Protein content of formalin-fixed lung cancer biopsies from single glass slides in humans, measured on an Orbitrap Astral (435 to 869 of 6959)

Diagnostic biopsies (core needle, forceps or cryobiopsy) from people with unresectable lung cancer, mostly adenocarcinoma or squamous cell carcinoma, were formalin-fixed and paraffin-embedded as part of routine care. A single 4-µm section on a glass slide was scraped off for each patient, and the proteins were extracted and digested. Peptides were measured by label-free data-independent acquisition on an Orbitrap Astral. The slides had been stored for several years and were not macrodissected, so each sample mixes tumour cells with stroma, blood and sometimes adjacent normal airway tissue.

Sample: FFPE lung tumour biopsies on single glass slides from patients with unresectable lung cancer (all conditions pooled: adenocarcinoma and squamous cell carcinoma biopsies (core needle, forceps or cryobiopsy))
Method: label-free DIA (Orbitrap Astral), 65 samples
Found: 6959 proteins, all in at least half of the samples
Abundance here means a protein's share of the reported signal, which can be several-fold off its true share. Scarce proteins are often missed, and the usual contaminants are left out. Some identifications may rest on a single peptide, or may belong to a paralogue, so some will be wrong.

ZYX: 400 ppm; G6PD: 400 ppm; PKP1: 400 ppm; VAT1: 400 ppm; COL14A1: 400 ppm; YWHAQ: 400 ppm; PDHA1: 400 ppm; AMBP: 400 ppm; DPYSL2: 390 ppm; PPA1: 390 ppm; A2M: 390 ppm; ATP5F1D: 390 ppm; BLM: 390 ppm, seen in 63 of 65; MEAF6: 390 ppm, seen in 63 of 65; SERPINB1: 390 ppm; RPL5: 390 ppm; CYB5A: 390 ppm; C1QB: 390 ppm; PSME1: 390 ppm; SLC25A24: 390 ppm; FKBP2: 380 ppm; CBR1: 380 ppm; ITGB1: 380 ppm; MUCL1: 380 ppm, seen in 64 of 65; KHSRP: 380 ppm; STT3A: 380 ppm; LTBP1: 380 ppm, seen in 64 of 65; HDLBP: 380 ppm.
RAB14: 380 ppm; VDAC1: 380 ppm; PSMA3: 380 ppm; CAPNS1: 380 ppm; EIF2S1: 380 ppm; APOH: 380 ppm; MAGOH: 370 ppm, seen in 64 of 65; RPL38: 370 ppm; RPL12: 370 ppm; YBX1: 370 ppm; EWSR1: 370 ppm; ERH: 370 ppm; ANXA7: 370 ppm; RPL21: 370 ppm; UBE2D3: 370 ppm; C9: 370 ppm; SDHA: 360 ppm; BASP1: 360 ppm; PTGES3: 360 ppm; SNRPA: 360 ppm; LMAN1: 360 ppm; COX6B1: 360 ppm, seen in 64 of 65; SYNCRIP: 360 ppm, seen in 42 of 65; PML: 360 ppm; AK2: 360 ppm; DYNLL1: 360 ppm; LTBP2: 360 ppm, seen in 64 of 65; COL4A2: 360 ppm, seen in 64 of 65.
TMSB4X: 360 ppm; HADHA: 360 ppm; USP21: 360 ppm, seen in 50 of 65; ITIH1: 350 ppm; ACAA2: 350 ppm; TMEM43: 350 ppm; OGN: 350 ppm, seen in 64 of 65; PSME2: 350 ppm; STAT1: 350 ppm; HP1BP3: 350 ppm; SPTAN1: 350 ppm; COPG1: 350 ppm; RPL35: 350 ppm; SDC1: 350 ppm; PYGM: 340 ppm, seen in 54 of 65; PPP2R1A: 340 ppm; CCT5: 340 ppm; TYMP: 340 ppm; PSMC2: 340 ppm; LPP: 340 ppm; CTNNA1: 340 ppm; SSR1: 340 ppm; RAD23A: 340 ppm; CAVIN1: 340 ppm; CA2: 340 ppm; UQCRFS1: 340 ppm; LAMB1: 340 ppm; NQO1: 340 ppm, seen in 62 of 65.
HYOU1: 330 ppm; GORASP2: 330 ppm; CNN1: 330 ppm, seen in 63 of 65; COL12A1: 330 ppm; C1QBP: 330 ppm; ECH1: 330 ppm; SRSF3: 330 ppm, seen in 64 of 65; TRMT11: 330 ppm, seen in 60 of 65; RPL22: 330 ppm, seen in 37 of 65; SEC61A1: 330 ppm; SNRPD1: 330 ppm; HNRNPH1: 330 ppm; LMAN2: 330 ppm; RTRAF: 330 ppm; PSMC1: 320 ppm; ATIC: 320 ppm; ILF3: 320 ppm; RHOG: 320 ppm; HEXB: 320 ppm; CCT3: 320 ppm; S100A12: 320 ppm; FKBP1A: 320 ppm; NACA: 320 ppm; RTCB: 320 ppm; ATP6V1A: 320 ppm; SPTBN1: 320 ppm; LGALS3BP: 320 ppm; TFG: 320 ppm.
PCF11: 320 ppm; RPL27: 320 ppm; ASPH: 320 ppm; PSMC4: 310 ppm; DARS1: 310 ppm; ACP1: 310 ppm; APRT: 310 ppm; MYH14: 310 ppm; SERBP1: 310 ppm; LRRC59: 310 ppm; YWHAH: 310 ppm; TRA2B: 310 ppm; ARG1: 310 ppm; CFAP251: 310 ppm, seen in 64 of 65; ARL8B: 310 ppm; DDX1: 310 ppm; ENTPD1: 310 ppm; HMGB3: 310 ppm; RSU1: 310 ppm; EIF4A3: 310 ppm; EFHD2: 300 ppm; CSRP1: 300 ppm; SIPA1: 300 ppm; GNG5: 300 ppm; ETHE1: 300 ppm; ASAH1: 300 ppm; MPO: 300 ppm; SNRPA1: 300 ppm.
HNRNPF: 300 ppm; ACAT1: 300 ppm; DDX3X: 300 ppm; RPN2: 300 ppm; IDH1: 300 ppm; HADH: 300 ppm; ESD: 300 ppm; DLAT: 300 ppm; RAB43: 300 ppm, seen in 63 of 65; TRIM28: 300 ppm; PRKDC: 300 ppm; AKR1A1: 300 ppm; RPL36: 300 ppm; EIF1: 290 ppm, seen in 56 of 65; FH: 290 ppm; PDCD6IP: 290 ppm; RAB5C: 290 ppm, seen in 64 of 65; SERPINC1: 290 ppm; AKR1C3: 290 ppm, seen in 51 of 65; PAICS: 290 ppm; SEC31A: 290 ppm; EHD2: 290 ppm, seen in 64 of 65; DAD1: 290 ppm; PGAM1: 290 ppm; ITIH2: 290 ppm; ETFA: 290 ppm; PRG2: 290 ppm, seen in 64 of 65; EIF3I: 290 ppm.
WASF2: 290 ppm; ALDH1A1: 290 ppm; RUVBL1: 290 ppm; FSCN1: 290 ppm; ROR2: 280 ppm; SLC4A1: 280 ppm; COL8A1: 280 ppm, seen in 63 of 65; NHERF1: 280 ppm; U2AF1: 280 ppm, seen in 64 of 65; FBLN5: 280 ppm, seen in 64 of 65; NANS: 280 ppm, seen in 64 of 65; FKBP3: 280 ppm; APOE: 280 ppm; ALYREF: 280 ppm; KCTD12: 280 ppm; H1-10: 280 ppm; TBCA: 280 ppm; PRPF19: 280 ppm; SEPTIN9: 280 ppm; SCARB2: 280 ppm; NID1: 280 ppm; RCN1: 280 ppm; RPS15: 280 ppm, seen in 63 of 65; PDLIM5: 280 ppm; ANP32B: 280 ppm; ILF2: 280 ppm; APOA2: 280 ppm; CCT2: 280 ppm.
TMPO: 270 ppm; UQCRC2: 270 ppm; RPS21: 270 ppm; CIRBP: 270 ppm; UGGT1: 270 ppm; RPL18A: 270 ppm, seen in 63 of 65; GSTK1: 270 ppm; GPD2: 270 ppm; EIF3H: 270 ppm; TMX1: 270 ppm; LAMTOR3: 270 ppm; RANBP1: 270 ppm; CAPZA1: 270 ppm; GLUD1: 270 ppm; ACTR1A: 270 ppm; ETFB: 270 ppm; TES: 270 ppm; HNRNPA0: 270 ppm; MATR3: 270 ppm; RPS27L: 270 ppm, seen in 64 of 65; SHMT2: 270 ppm; MAPK1: 270 ppm; CDV3: 270 ppm; WDHD1: 270 ppm, seen in 64 of 65; HINT1: 270 ppm; HRG: 270 ppm; SNX3: 270 ppm; BANF1: 260 ppm.
API5: 260 ppm; CRIP2: 260 ppm; ERO1A: 260 ppm; CDC37: 260 ppm; PDLIM7: 260 ppm; ARHGDIB: 260 ppm; CTSZ: 260 ppm; RPS27: 260 ppm; ZNF140: 260 ppm, seen in 62 of 65; SORD: 260 ppm; RNASE3: 260 ppm, seen in 64 of 65; SEPTIN11: 260 ppm, seen in 64 of 65; DHRS7: 260 ppm; CLTB: 260 ppm; SF3A3: 260 ppm; VASP: 260 ppm; DYNLRB1: 260 ppm; ALDH3A1: 260 ppm, seen in 59 of 65; PCYOX1: 260 ppm; APOA4: 260 ppm; SEC22B: 260 ppm; ATP5ME: 260 ppm; COPA: 260 ppm; CNN3: 260 ppm; ATP6V1B2: 260 ppm; EIF4G1: 260 ppm; EIF4A2: 250 ppm; CD44: 250 ppm.
SELENBP1: 250 ppm; ZNF292: 250 ppm, seen in 63 of 65; OGDH: 250 ppm; ASS1: 250 ppm; RAB1B: 250 ppm; ECHS1: 250 ppm; MANF: 250 ppm; TRAP1: 250 ppm; RBM14: 250 ppm; ADH5: 250 ppm; TUBB6: 250 ppm; NDUFA4: 250 ppm; WARS1: 250 ppm; ADH1C: 250 ppm, seen in 45 of 65; CAPN2: 250 ppm; NUCB1: 250 ppm; CTNND1: 250 ppm; OSTF1: 250 ppm; GRB2: 250 ppm; SERPINB5: 250 ppm, seen in 63 of 65; SLC11A2: 250 ppm, seen in 46 of 65; SARS1: 250 ppm; TPD52L2: 250 ppm; HSD17B12: 250 ppm; HNRNPH3: 250 ppm; SEC61B: 250 ppm; LAMC1: 250 ppm, seen in 64 of 65; GNG12: 250 ppm.
GOT2: 240 ppm; MYL9: 240 ppm, seen in 64 of 65; IGHV3-72: 240 ppm, seen in 37 of 65; ATP5MG: 240 ppm, seen in 64 of 65; F2: 240 ppm; PSMD13: 240 ppm; STMN1: 240 ppm; ARCN1: 240 ppm; GNAS: 240 ppm; SQOR: 240 ppm; CPNE1: 240 ppm; CAND1: 240 ppm; CPNE3: 240 ppm; LTA4H: 240 ppm; EPX: 240 ppm, seen in 64 of 65; PSMA5: 240 ppm; DLD: 240 ppm; STOM: 240 ppm; RBM8A: 240 ppm; AZU1: 240 ppm, seen in 64 of 65; PSMB4: 240 ppm; NME1: 240 ppm; ARHGAP1: 240 ppm; RAB2A: 240 ppm; PTMS: 240 ppm, seen in 61 of 65; APOD: 240 ppm; DSTN: 240 ppm; NASP: 240 ppm.
CTTN: 240 ppm; UGP2: 240 ppm; RPL9: 240 ppm; PPP1CB: 240 ppm; CAST: 230 ppm; ACLY: 230 ppm; SF3B2: 230 ppm; VAPA: 230 ppm; SPCS3: 230 ppm; RAB3D: 230 ppm; UGDH: 230 ppm; PRMT1: 230 ppm, seen in 64 of 65; DPY30: 230 ppm; TFAM: 230 ppm; TACSTD2: 230 ppm, seen in 64 of 65; CEACAM5: 230 ppm, seen in 61 of 65; SRBD1: 230 ppm, seen in 64 of 65; DIABLO: 230 ppm; MKI67: 230 ppm; SSR4: 230 ppm; VPS26A: 230 ppm; MESD: 230 ppm; QKI: 230 ppm; APOB: 230 ppm; CYB5R1: 230 ppm; VAMP8: 230 ppm; ITGB2: 230 ppm; ST8SIA6: 230 ppm, seen in 60 of 65.
ATP5PO: 230 ppm; CYRIB: 230 ppm; ATP5F1C: 230 ppm; CCDC61: 230 ppm, seen in 48 of 65; DYNLL2: 230 ppm; SUMO2: 230 ppm, seen in 63 of 65; DDOST: 230 ppm; NUCKS1: 220 ppm; ANKRD26: 220 ppm, seen in 49 of 65; COX7A2: 220 ppm; RPS15A: 220 ppm, seen in 64 of 65; TOP1: 220 ppm, seen in 64 of 65; ATP5PB: 220 ppm; EFEMP1: 220 ppm; ACADM: 220 ppm; DOLPP1: 220 ppm, seen in 61 of 65; MOGS: 220 ppm; TSTD1: 220 ppm; SRP14: 220 ppm; CEACAM6: 220 ppm, seen in 62 of 65; IGHG4: 220 ppm; SLPI: 220 ppm, seen in 63 of 65; F13A1: 220 ppm; LANCL1: 220 ppm; CBX3: 220 ppm; EMD: 220 ppm; DBI: 220 ppm; PSPC1: 220 ppm.
COPB2: 220 ppm; GLMN: 220 ppm; PSMD7: 220 ppm; SERPING1: 220 ppm; PSMC6: 220 ppm; PCMT1: 220 ppm; NIBAN2: 220 ppm; ZNF207: 220 ppm; MPST: 220 ppm; RUVBL2: 220 ppm; SH3BGRL3: 210 ppm; EPRS1: 210 ppm; NID2: 210 ppm, seen in 64 of 65; RAD23B: 210 ppm; FLOT2: 210 ppm; COL18A1: 210 ppm, seen in 64 of 65; ESYT1: 210 ppm; SRSF9: 210 ppm; SNRNP200: 210 ppm; SF3B3: 210 ppm; DDB1: 210 ppm; COL4A1: 210 ppm, seen in 64 of 65; HLA-DRA: 210 ppm; SPTA1: 210 ppm; MAGED2: 210 ppm, seen in 64 of 65; CCT4: 210 ppm; RALA: 210 ppm; SPCS2: 210 ppm.
FERMT3: 210 ppm; WDR5: 210 ppm; FXR2: 210 ppm, seen in 63 of 65; STX7: 210 ppm; PSMB8: 210 ppm; TXNRD1: 210 ppm; CCT7: 210 ppm; SEPTIN7: 210 ppm; KPNB1: 210 ppm; CD74: 210 ppm; CHCHD3: 210 ppm; HPX: 210 ppm; SSBP1: 210 ppm; HPCAL1: 210 ppm, seen in 63 of 65; RCC1: 210 ppm, seen in 64 of 65; KDM5C: 210 ppm, seen in 64 of 65; TMED4: 210 ppm; SH3BGRL: 210 ppm; SEC11A: 200 ppm; SF3A2: 200 ppm; GMFG: 200 ppm; NIPSNAP2: 200 ppm; RAB21: 200 ppm; CLIC4: 200 ppm; MYOF: 200 ppm; LBR: 200 ppm; ADAR: 200 ppm; EIF3G: 200 ppm.
COL7A1: 200 ppm, seen in 63 of 65; CYC1: 200 ppm; PYGB: 200 ppm; RPL24: 200 ppm; VAMP3: 200 ppm; PGM2: 200 ppm; SUPT16H: 200 ppm; DHX15: 200 ppm; TFRC: 200 ppm; SAR1A: 200 ppm; SPCS1: 200 ppm, seen in 61 of 65; DNM2: 200 ppm; UBE2N: 200 ppm; S100A14: 200 ppm; EIF5: 200 ppm.